# Rbfox2 (RNA binding protein fox-1 homolog 2) in Mus musculus [Q8BP71]

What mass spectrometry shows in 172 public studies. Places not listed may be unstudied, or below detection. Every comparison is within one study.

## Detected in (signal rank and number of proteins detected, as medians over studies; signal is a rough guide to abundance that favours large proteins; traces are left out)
- cancer-associated fibroblasts	#380 of 5500 (1 study)
- quadriceps muscle	#290 of 3100 (1 study)
- CGR8 cells	#940 of 6000 (1 study)
- mini-oocytes	#1300 of 6000 (1 study)
- cerebellum	#1400 of 5500 (3 studies, 720 to 2900)
- embryonic cerebral cortex	#1500 of 6200 (2 studies, 1400 to 1600)
- muscle stem cells	#1600 of 5900 (2 studies, 1400 to 1800)
- Hepa 1-6 cells	#1700 of 6100 (2 studies, 1000 to 2400)
- NIH-3T3 cells	#1700 of 6200 (4 studies, 800 to 3800)
- fibroblasts	#2000 of 7900 (1 study)
- neuroblastoma tumor	#2100 of 8200 (2 studies, 1700 to 2500)
- cortical neurons	#1800 of 5500 (5 studies, 1100 to 3500)
- embryonic fibroblasts	#2000 of 6400 (13 studies, middle half 1400 to 2200)
- C2C12 cells	#2000 of 6100 (2 studies, 1300 to 2700)
- mammary tumor cells	#1300 of 2700 (1 study)
- neocortex	#1900 of 5100 (1 study)
- full-grown oocytes	#1700 of 4200 (1 study)
- skeletal muscle	#2200 of 6500 (3 studies, 2000 to 5000)
- hippocampus	#2200 of 6300 (8 studies, middle half 1200 to 2900)
- brain	#2300 of 6800 (8 studies, middle half 2000 to 2700)
- tendon	#1700 of 3600 (1 study)
- retina	#2300 of 6700 (4 studies, 1800 to 3100)
- hepatoma cells	#2700 of 8600 (1 study)
- MEF cells	#2100 of 5100 (1 study)
- cortex	#1900 of 4200 (1 study)
- thoracic aorta	#2700 of 7900 (1 study)
- NCU10K cells	#1800 of 3600 (1 study)
- somites	#2700 of 7500 (1 study)
- Neuro-2a cells	#2600 of 6900 (3 studies, 1300 to 3400)
- anterior presomitic mesoderm	#2700 of 7500 (1 study)
- ovary	#2700 of 6900 (2 studies, 2300 to 3100)
- posterior presomitic mesoderm	#2800 of 7400 (1 study)
- GT1-7 cells	#2100 of 4200 (1 study)
- KP-1 cells	#2000 of 3600 (1 study)
- primary neurons	#3200 of 9200 (1 study)
- KPK cells	#2000 of 3700 (1 study)
- ML-1 cells	#2800 of 7000 (1 study)
- inhibitory forebrain neurons	#2100 of 3800 (1 study)
- cortical neurons (Mus musculus with West Nile virus)	#2400 of 4800 (1 study)
- pluripotent stem cells	#2900 of 7000 (1 study)
- embryonic stem cells	#2400 of 5000 (17 studies, middle half 1800 to 3200)
- neural progenitor cells	#2400 of 4600 (2 studies, 1100 to 3700)
- muscle-tendon junction	#2200 of 3400 (1 study)
- glomerulus	#3000 of 6300 (3 studies, 1300 to 3700)
- glomeruli	#3700 of 9700 (1 study)
- CLU177 cells	#2400 of 4100 (1 study)
- kidney glomerulus	#3600 of 8800 (1 study)
- primary myoblasts	#3000 of 6000 (1 study)
- pancreatic cancer cells	#3200 of 7100 (1 study)
- pancreatic cancer organoids	#2800 of 5100 (1 study)
- bEnd.3 cells	#2900 of 5300 (2 studies, 2700 to 3100)
- cardiac outflow tract	#3200 of 6200 (1 study)
- embryo	#3100 of 5700 (1 study)
- intestine	#3700 of 7800 (2 studies, 2700 to 4600)
- head	#3300 of 5800 (1 study)
- brain endothelial cells	#3700 of 7200 (1 study)
- retinal progenitor cells	#3000 of 4700 (1 study)
- kidney	#3800 of 7500 (4 studies, 2600 to 5800)
- heart left ventricle	#3100 of 5000 (1 study)
- heart	#3300 of 5500 (5 studies, 1700 to 3600)
- left ventricle	#3200 of 5100 (2 studies, 3100 to 3300)
- B16-F10 cells	#3900 of 7400 (1 study)
- right ventricle	#3200 of 4900 (1 study)
- astrocytes	#3600 of 6400 (2 studies, 3400 to 3800)
- mIMCD-3 cells	#3200 of 5100 (2 studies, 3000 to 3500)
- gastruloids	#3400 of 5500 (1 study)
- liver	#4100 of 7400 (11 studies, middle half 3500 to 5000)
- lung	#4400 of 8200 (4 studies, 2900 to 6700)
- testis	#4500 of 8600 (3 studies, 3200 to 5100)
- lung fibroblasts	#4100 of 7100 (1 study)
- MIN6 cells	#4500 of 8300 (1 study)
- MH22a cells	#4000 of 6300 (1 study)
- IMG microglial cells	#4400 of 7300 (1 study)
- colon epithelial cells	#4100 of 6200 (2 studies, 3200 to 5000)
- NSC-34 cells	#4200 of 6300 (1 study)
- intestinal epithelial cells	#4600 of 7300 (1 study)
- CD8+ T cells	#4800 of 7700 (1 study)
- pancreatic islets	#5100 of 8400 (3 studies, 3700 to 5200)
- forebrain	#4900 of 7600 (1 study)
- colon	#5600 of 9400 (2 studies, 5200 to 6000)
- spleen	#5500 of 8300 (1 study)
- thalamus	#6200 of 8800 (1 study)

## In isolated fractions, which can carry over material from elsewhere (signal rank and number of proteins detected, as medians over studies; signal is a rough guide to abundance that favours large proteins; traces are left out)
- brain, nucleus	#99 of 3100 (1 study)
- brain, pericentric heterochromatin	#120 of 2800 (1 study)
- iKras PDAC cells, RNA-bound proteins (OOPS interface)	#380 of 2200 (1 study)
- embryonic stem cells, nucleus	#770 of 4900 (2 studies, 700 to 840)
- C2C12 cells, nucleus	#860 of 5800 (1 study)
- liver, nucleus	#630 of 2800 (1 study)
- pluripotent stem cells, chromatin	#1000 of 5600 (1 study)
- embryonic stem cells, chromatin	#1900 of 7900 (1 study)

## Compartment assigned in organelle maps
- nucleus, non-chromatin	E14TG2a cells

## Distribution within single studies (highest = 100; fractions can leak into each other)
- brain nucleus 100, brain pericentric heterochromatin 72, liver nucleus 11, liver pericentric heterochromatin 4
- brain 100, liver 22, kidney 19
- fractions of neural stem cells: nucleus 100, whole 28, cytosol 12

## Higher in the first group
- wild-type C. rodentium-attached cells (6 dpi) vs uninfected, in EpCAM+ colonic epithelial cells sorted from distal colon of C57BL/6 mice: 1.5-fold (n=3)
- CRM12 C. rodentium-attached cells (6 dpi) vs uninfected, in EpCAM+ colonic epithelial cells sorted from distal colon of C57BL/6 mice: 1.4-fold (n=3)
- 120 h vs 0 h, in mouse embryonic stem cell-derived gastruloids: 1.5-fold (n=3)
- LPS (6 h) vs untreated, in immortalized mouse macrophages (wild type): 3.2-fold (n=3)
- LPS (24 h) vs untreated, in immortalized mouse macrophages (wild type): 3.3-fold (n=3)
- 4F mini-oocytes (day 21) vs in vivo fully grown oocytes, in oocyte-like cells (mini-oocytes) induced in culture from mouse embryonic stem cells vs fully grown oocytes collected from ovaries of mice: 1.9-fold (n=3)
- 8F mini-oocytes (day 21) vs in vivo fully grown oocytes, in oocyte-like cells (mini-oocytes) induced in culture from mouse embryonic stem cells vs fully grown oocytes collected from ovaries of mice: 1.6-fold (n=3)
- E15.5 vs E14, in neocortex lysate of CD-1 mice: 1.7-fold (n=3)
- cerulein-induced acute pancreatitis vs sham, in pancreas of mice: 1.6-fold (n=6)

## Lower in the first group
- day 3 vs day 0 of reprogramming, wild-type, in mouse embryonic fibroblasts and early iPSC colonies during reprogramming with Yamanaka factors: 1.5-fold (n=3)
- day 3 vs day 0 of reprogramming, CYLD-deficient, in mouse embryonic fibroblasts and early iPSC colonies during reprogramming with Yamanaka factors: 1.6-fold (n=3)
- medium from Atg7 knockout adipocytes vs medium from wild type adipocytes, both on high-fat diet, in medium conditioned for 24 h by gonadal white adipose tissue adipocytes from high-fat-diet-fed mice: 2-fold (n=4)
- 4 weeks vs 1 week of age, in liver of C57BL/6J mice: 2.5-fold (n=10)
- Tmed6 knockdown vs control, in mouse MIN6 pancreatic beta-cells: 1.5-fold (n=4)
- postnatal day 5 vs day 2, in oocytes isolated from mouse ovaries: 1.5-fold (n=6)
- postnatal day 15 vs day 10, in oocytes isolated from mouse ovaries: 3.2-fold (n=6)
- Pkp2 conditional knockout vs control, in right ventricle of mice: 1.5-fold (n=5)
- 5% protein vs 20% protein diet, both high-carbohydrate, wild type, in white adipose tissue of mice: 2.8-fold (n=4)

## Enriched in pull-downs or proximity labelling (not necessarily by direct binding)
- UV cross-linked vs non-cross-linked, wild type, in RNA-bound peptides from brain cells of 12-week-old wild-type and R6/2 Huntington's disease model mice: quantified only in WT UV (n=5)
- UV cross-linked vs non-cross-linked, R6/2 model, in RNA-bound peptides from brain cells of 12-week-old wild-type and R6/2 Huntington's disease model mice: 45-fold (n=5)
- NET RNA probe pull-down vs FLUC RNA probe pull-down, in lysates of differentiated mouse CAD cells: 2.3-fold (n=4)
- FLAG-Eif4a2 isoform 1 pull-down vs empty FLAG vector, in anti-FLAG pull-downs from Eif4a2-knockout mouse embryonic stem cells: quantified only in Eif4a2 iso1 (n=3)
- EU-labelled vs no-EU control, 2 h of NANOG degradation, in EU-RNA click-chemistry pull-downs from mouse embryonic stem cells: quantified only in EU 2 h (n=3)
- UV-crosslinked vs non-crosslinked oligo-dT pull-down, hypoxia, in oligo-dT pull-downs of mRNA-bound proteins from mouse mIMCD-3 cells: quantified only in hypoxia crosslinked (n=3)
- NET RNA probe pull-down vs FLUC RNA probe pull-down, in lysates of differentiated mouse Neuro-2a cells: 2.1-fold (n=4)
- TRAK RNA probe pull-down vs FLUC RNA probe pull-down, in lysates of differentiated mouse Neuro-2a cells: 2.3-fold (n=4)
- wild-type SFPQ pull-down vs empty vector, in co-immunoprecipitations from mouse N2A cells expressing HA-tagged human SFPQ variants or empty vector: 3.4-fold (n=4)
- altSFPQ pull-down vs empty vector, in co-immunoprecipitations from mouse N2A cells expressing HA-tagged human SFPQ variants or empty vector: 3.6-fold (n=4)
- NLS-truncated SFPQ pull-down vs empty vector, in co-immunoprecipitations from mouse N2A cells expressing HA-tagged human SFPQ variants or empty vector: 3.1-fold (n=4)
- wild-type SFPQ pull-down vs empty vector, both under oxidative stress, in co-immunoprecipitations from mouse N2A cells expressing HA-tagged human SFPQ variants or empty vector: 2.4-fold (n=4); this study has 2 more such comparisons

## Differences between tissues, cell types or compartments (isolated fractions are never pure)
- GFP-positive interneurons vs GFP-negative cells, both from sham mice, in Mus musculus: 3.5-fold higher (n=6)
- GFP-positive interneurons vs GFP-negative cells, both sham, in Mus musculus: 3.7-fold higher (n=6)
- kidney vs brain, in Mus musculus: 2.2-fold lower (n=2)
- kidney vs brain, in Mus musculus: 5.3-fold lower (n=2)
- liver vs brain, in Mus musculus: 1.9-fold lower (n=2)
- liver vs brain, in Mus musculus: 4.6-fold lower (n=2)
- nucleus vs whole cell input, in mouse neural stem cells: 3.4-fold higher (n=4)
- nucleus vs cytosol, in mouse neural stem cells: 6.9-fold higher (n=4)

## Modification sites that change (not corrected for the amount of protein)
- S27 phosphorylation (Q8BP71): high KCl (56 mM, 5 min) vs low KCl (5.6 mM, 5 min), in cultured hippocampal neurons from mouse embryos (DIV21): 1.6-fold higher (n=4)
- T65 phosphorylation (Q8BP71): BCNU and auranofin (2 h) vs untreated, both stimulated with insulin, in 3T3-L1 adipocytes differentiated in culture from fibroblasts: 1.9-fold higher (n=4)
- T65 phosphorylation (Q8BP71): insulin (100 nM, 10 min) vs no insulin, in control cells, in mouse 3T3-L1 adipocytes differentiated in culture: quantified only in control insulin (n=6)
- T65 phosphorylation (Q8BP71): insulin (100 nM, 10 min) vs no insulin, in dexamethasone-treated cells, in mouse 3T3-L1 adipocytes differentiated in culture: quantified only in dex insulin (n=4)
- Y68 phosphorylation (Q8BP71): insulin (100 nM, 10 min) vs no insulin, in TNF-treated cells, in mouse 3T3-L1 adipocytes differentiated in culture: 8.9-fold higher (n=4)
- Y68 phosphorylation (Q8BP71): insulin (100 nM, 10 min) vs no insulin, in antimycin A-treated cells, in mouse 3T3-L1 adipocytes differentiated in culture: 11-fold higher (n=4)